PA0165, Nucleoside-binding outer membrane protein, Pseudomonas aeruginosa

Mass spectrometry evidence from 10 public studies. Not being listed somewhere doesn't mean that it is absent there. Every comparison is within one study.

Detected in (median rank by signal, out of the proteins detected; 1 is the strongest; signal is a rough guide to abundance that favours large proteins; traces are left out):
• intracellular in epithelial cells (Pseudomonas aeruginosa with Homo sapiens) — no. 780 of 4200 (1 study)
• cultured cells — no. 1200 of 3300 (7 studies, 380 to 2500)
• cultured cells (Pseudomonas aeruginosa with Pseudomonas phage phiKZ) — no. 1200 of 3000 (2 studies, 670 to 1800)

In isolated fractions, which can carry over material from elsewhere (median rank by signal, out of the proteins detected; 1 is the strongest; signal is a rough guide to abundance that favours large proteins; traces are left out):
• cultured cells, membranes — no. 48 of 430 (1 study)
• cultured cells, extracellular vesicles — no. 84 of 1200 (1 study)

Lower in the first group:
• oxaborole-resistant mutant 10 vs wild type — Pseudomonas aeruginosa cultured in LB medium to early stationary phase — 1.8-fold (n=4)